UL37, Inner tegument protein, Human herpesvirus 1

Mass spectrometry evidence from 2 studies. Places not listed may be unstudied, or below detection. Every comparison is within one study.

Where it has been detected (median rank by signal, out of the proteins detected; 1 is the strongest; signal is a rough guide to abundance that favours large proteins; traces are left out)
• mature monocyte-derived dendritic cells (Homo sapiens with human herpesvirus 1) | rank 420 of 3800 (1 study)
• monocyte-derived mature dendritic cells (Homo sapiens with Human alphaherpesvirus 1) | rank 510 of 3900 (1 study)
• mature monocyte-derived dendritic cells (Homo sapiens with human herpesvirus 2) | rank 540 of 3800 (1 study)
• monocyte-derived mature dendritic cells (Homo sapiens with Human alphaherpesvirus 2) | rank 640 of 3900 (1 study)
• iPSC-derived neurons (Homo sapiens with Human alphaherpesvirus 1) | rank 2700 of 8400 (1 study)

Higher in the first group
• human iPSC-derived (KOLF2.1J) neurons differentiated for 21 days; HSV-1 (MOI 0.1, 5 days) vs mock infection: 22x (n=3)
• human iPSC-derived (KOLF2.1J) neurons differentiated for 21 days; HSV-1 (MOI 1, 5 days) vs mock infection: 20x (n=3)
• human iPSC-derived (KOLF2.1J) neurons differentiated for 21 days; HSV-1 (MOI 5, 5 days) vs mock infection: 21x (n=3)
• monocyte-derived mature dendritic cells generated in culture from human blood; HSV-1 infection (8 h) vs mock infection: quantified only in HSV-1 8 h (n=3)
• monocyte-derived mature dendritic cells generated in culture from human blood; HSV-2 infection (16 h) vs mock infection: quantified only in HSV-2 16 h (n=3)